== STXBP5 (Uncharacterized protein), Gallus gallus ==

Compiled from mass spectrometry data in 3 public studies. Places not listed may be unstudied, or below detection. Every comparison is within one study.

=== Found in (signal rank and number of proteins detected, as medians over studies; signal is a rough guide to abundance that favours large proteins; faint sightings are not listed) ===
* brain; #1800 of 6300 (1 study)

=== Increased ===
* chondrogenic micromass cultures from chicken embryonic limb bud chondroprogenitor cells; day 15 vs day 1 of chondrogenic culture: 2.8x (n=3)
* chondrogenic micromass cultures from chicken embryonic limb bud chondroprogenitor cells; day 6 vs day 1 of chondrogenic culture: 1.7x (n=3)

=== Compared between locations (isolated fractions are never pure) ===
* Gallus gallus embryo cells; migrasomes (collagen) vs cell body: 1.3x higher (n=3)